Metabolites detected by negative-mode LC-MS in healthy human scalp skin biopsies

The material is scalp skin biopsies from healthy postmenopausal women, taken as controls in a study of frontal fibrosing alopecia. That disease is a lymphocyte-driven scarring loss of hair follicles along the frontal hairline. Extracts were profiled by liquid chromatography–mass spectrometry in negative ionization mode, which favours acidic and anionic compounds.

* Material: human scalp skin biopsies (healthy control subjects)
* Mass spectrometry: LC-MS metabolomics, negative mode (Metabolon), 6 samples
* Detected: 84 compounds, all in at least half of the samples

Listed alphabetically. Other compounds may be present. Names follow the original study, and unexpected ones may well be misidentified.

* 15-Methylpalmitic acid or 2-Methylpalmitic acid
* 17-Methylstearic acid
* 2,3-Diphosphoglyceric acid
* 2-Hydroxypalmitic acid
* 2-Hydroxystearic acid
* 3-(4-Hydroxyphenyl)lactic acid
* 3-Methyl-2-oxobutanoic acid
* 3-Methyl-2-oxopentanoic acid
* 4-Methyl-2-oxopentanoic acid
* 6-Phosphogluconic acid
* 7alpha-Hydroxy-3-oxo-4-cholestenoic acid
* AMP
* Androsterone sulfate
* Arachidonic acid
* cAMP
* Catechol sulfate
* Deoxycholic acid
* DHA
* DHEA sulfate
* EPA
* FA 10:0
* FA 12:0
* FA 14:1
* FA 17:0
* FA 17:1
* FA 18:2
* FA 18:3
* FA 19:1
* FA 20:1
* FA 20:2
* FA 20:3
* FA 22:2
* FA 22:3
* FA 22:4
* FA 22:5
* FA 8:0
* FAD
* Glycocholic acid
* Guanosine
* Hexose bisphosphate
* Hippuric acid
* Histidine
* Hypoxanthine
* Indoxyl sulfate
* Inosine
* Linoleic acid
* LPE 16:0
* LPE 16:0 (tentative)
* LPE 18:0
* LPE 18:1
* LPE 18:1 (tentative)
* LPE 18:2 (tentative)
* LPE 20:4 (tentative)
* LPE P-16:0 (tentative)
* LPI 16:0 (tentative)
* LPI 18:0
* LPI 20:4 (tentative)
* Mead acid
* Myristic acid
* N-Acetylalanine
* N-Acetylmethionine
* N-Acetylthreonine
* NADH
* Nonadecanoic acid
* Nonanoic acid
* Oleic acid
* Oleoyl ethanolamide
* p-Cresol sulfate
* Palmitic acid
* Palmitoleic acid
* Palmitoyl ethanolamide
* Phenol sulfate
* Phenylacetylglutamine
* Phosphoethanolamine
* Pregnenediol disulfate (tentative)
* Pseudouridine
* Pyroglutamic acid
* Pyroglutamylvaline
* S-Adenosylhomocysteine
* Taurodeoxycholic acid
* UMP
* Undecanoic acid
* Uric acid
* Uridine

Free fatty acids, including branched and 2-hydroxy forms, and lysophosphatidylethanolamines and lysophosphatidylinositols make up much of the list, as expected for lipid-rich skin. Sulfated steroids such as DHEA sulfate and androsterone sulfate were detected, along with gut-microbe-derived conjugates such as p-cresol sulfate, indoxyl sulfate and phenylacetylglutamine, which reach the skin from the blood. Bile acids such as glycocholic and deoxycholic acid were also detected.